# Danio rerio chmp3 (Charged multivesicular body protein 3) [Q6NY88]

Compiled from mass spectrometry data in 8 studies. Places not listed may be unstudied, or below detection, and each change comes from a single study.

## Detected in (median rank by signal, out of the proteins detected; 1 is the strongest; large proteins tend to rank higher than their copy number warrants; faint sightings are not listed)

brain — no. 350 of 800 (1 study)
retina — no. 570 of 1300 (1 study)
larva — no. 2800 of 6000 (1 study)
liver — no. 3100 of 5200 (1 study)
larval trunk — no. 3300 of 5700 (1 study)
atrium — no. 3200 of 5300 (1 study)
embryo — no. 4000 of 7700 (1 study)
ventricle — no. 3300 of 5000 (1 study)
sperm — no. 3200 of 4700 (1 study)

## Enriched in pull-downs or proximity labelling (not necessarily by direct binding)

BONCAT (DBCO-agarose click) pull-downs from whole zebrafish larvae; AHA-labeled (4 mM, 48 h) vs unlabeled control: 3.6x (n=3)